Title: Streptomyces coelicolor SCO1507 (Integral membrane protein)

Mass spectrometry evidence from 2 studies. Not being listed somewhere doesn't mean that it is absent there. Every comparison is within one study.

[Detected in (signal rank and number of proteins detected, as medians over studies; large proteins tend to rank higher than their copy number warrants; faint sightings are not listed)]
• cultured cells	#960 of 1700 (1 study)

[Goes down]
• strain 2H1I vs wild type, in Streptomyces coelicolor colonies grown on SFM agar: 1.9-fold (n=3)
• strain 9H1A vs wild type, in Streptomyces coelicolor colonies grown on SFM agar: 2-fold (n=3)